== DYNC1I1, Cytoplasmic dynein 1 intermediate chain 1, Macaca mulatta [F6WW23] ==

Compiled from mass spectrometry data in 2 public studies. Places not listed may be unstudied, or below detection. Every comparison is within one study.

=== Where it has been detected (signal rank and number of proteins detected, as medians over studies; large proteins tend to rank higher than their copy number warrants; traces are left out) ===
* superior temporal gyrus — no. 950 of 6000 (1 study)
* hypothalamus — no. 1000 of 6100 (1 study)
* supramarginal gyrus — no. 1100 of 6200 (1 study)
* dorsolateral prefrontal cortex — no. 650 of 1100 (1 study)
* primary visual cortex — no. 770 of 1200 (1 study)
* entorhinal cortex — no. 820 of 1300 (1 study)
* pituitary gland — no. 2400 of 7200 (1 study)
* adrenal gland — no. 3700 of 7100 (1 study)